== Gallus gallus Iron-sulfur cluster assembly 1 homolog, mitochondrial (ISCA1) ==

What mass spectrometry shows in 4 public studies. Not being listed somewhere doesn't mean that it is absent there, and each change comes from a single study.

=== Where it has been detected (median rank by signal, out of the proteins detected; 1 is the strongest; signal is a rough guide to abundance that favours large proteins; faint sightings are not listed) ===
brain  no. 3600 of 6300 (1 study)
midbrain  no. 3900 of 5800 (1 study)
chondrogenic micromass culture  no. 4000 of 5900 (1 study)

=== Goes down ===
day 15 vs day 1 of chondrogenic culture — chondrogenic micromass cultures from chicken embryonic limb bud chondroprogenitor cells — 1.6-fold (n=3)

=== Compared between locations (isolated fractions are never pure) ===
migrasomes (trypsin) vs cell body — Gallus gallus embryo cells — 3.7-fold higher (n=2)